== Deinococcus radiodurans R1 after 10 kGy ionizing radiation and 1 h recovery versus sham ==

D. radiodurans cultures in exponential phase were given 10 kGy of acute electron-beam radiation and allowed to recover for one hour in fresh medium, and were compared with mock-treated cultures handled for the same time. The radiation and desiccation response (RDR) pathway induces DNA repair proteins after such damage. Proteins were measured by label-free shotgun proteomics.

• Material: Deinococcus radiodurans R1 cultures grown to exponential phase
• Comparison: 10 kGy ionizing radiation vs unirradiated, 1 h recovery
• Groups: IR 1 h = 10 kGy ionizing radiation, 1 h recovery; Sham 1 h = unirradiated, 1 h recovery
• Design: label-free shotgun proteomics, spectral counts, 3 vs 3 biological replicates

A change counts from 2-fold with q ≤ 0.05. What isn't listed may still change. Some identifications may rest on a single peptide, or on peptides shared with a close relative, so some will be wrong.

Of 1679 proteins tested, 10 were higher and 7 lower in “IR 1 h” than in “Sham 1 h”.

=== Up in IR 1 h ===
pprA (DNA repair protein PprA): 5.8-fold, 3/3 agree; ddrB (Single-stranded DNA-binding protein DdrB): 4.9-fold, 3/3 agree; rplP (Large ribosomal subunit protein uL16): 4.8-fold, 3/3 agree; DR_0139 (GTPase HflX (GTP-binding protein HflX)): 4.8-fold, 3/3 agree; ssb (Single-stranded DNA-binding protein): 4-fold, 3/3 agree; DR_0906 (DNA topoisomerase (ATP-hydrolyzing) (EC 5.99.1.3)): 2.6-fold, 3/3 agree.

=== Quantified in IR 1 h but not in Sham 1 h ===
ddrA (Single-stranded DNA-binding protein DdrA): 3/3 replicates; ddrD (DNA damage response protein D): 3/3 replicates; rplR (Large ribosomal subunit protein uL18): 3/3 replicates; hisA (1-(5-phosphoribosyl)-5-[(5-phosphoribosylamino)methylideneamino] imidazole-4-carboxamide isomerase): 3/3 replicates.

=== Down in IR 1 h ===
DR_B0067 (Extracellular nuclease, putative): 5.6-fold, 3/3 agree; murA (UDP-N-acetylglucosamine 1-carboxyvinyltransferase): 3.9-fold, 3/3 agree.

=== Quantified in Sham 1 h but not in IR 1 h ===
DR_0608 (N-acetyltransferase domain-containing protein): 3/3 replicates; DR_1308 (Protease, putative): 3/3 replicates; lysK ([LysW]-lysine hydrolase): 3/3 replicates; hemA (Glutamyl-tRNA reductase): 3/3 replicates; DR_1765 (Alkyl hydroperoxide reductase AhpD (EC 1.11.1.15)): 3/3 replicates.

Among the increased proteins are several RDR members: PprA, DdrA, DdrB, DdrD and the gyrase B subunit DR_0906, together with the single-stranded DNA-binding protein SSB. This early induction matches the known DNA repair response of this bacterium.